Menaquinol:cytochrome c reductase iron-sulfur subunit (qcrA) in Bacillus subtilis

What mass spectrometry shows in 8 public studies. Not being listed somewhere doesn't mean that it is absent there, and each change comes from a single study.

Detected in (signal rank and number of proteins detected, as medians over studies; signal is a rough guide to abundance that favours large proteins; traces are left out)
  cultured cells | rank 700 of 1800 (3 studies, 290 to 910)
  spores | rank 750 of 1500 (2 studies, 530 to 980)
  spores and germinating cells | rank 770 of 1500 (1 study)
  pellicle biofilm | rank 1200 of 2500 (1 study)

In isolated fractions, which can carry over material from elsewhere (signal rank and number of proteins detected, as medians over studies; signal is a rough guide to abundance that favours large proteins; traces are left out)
  cultured cells, culture medium | rank 350 of 1300 (1 study)

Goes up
  60 min at 54 °C vs before heat shock, ymcA deletion — Bacillus subtilis cultures grown in LB medium at 37 °C — 2.9× (n=3)
  transition phase vs late exponential phase, wild type — Bacillus subtilis 168 cells grown in LB — 5.2× (n=4)
  transition phase vs late exponential phase, ymcA deletion — Bacillus subtilis 168 cells grown in LB — 3× (n=4)
  transition phase vs late exponential phase, (p)ppGpp0 mutant — Bacillus subtilis 168 cells grown in LB — 3.2× (n=4)

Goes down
  ymcA deletion vs wild type, before heat shock — Bacillus subtilis cultures grown in LB medium at 37 °C — 6.7× (n=3)
  ymcA deletion vs wild type, late exponential phase — Bacillus subtilis 168 cells grown in LB — 1.8× (n=4)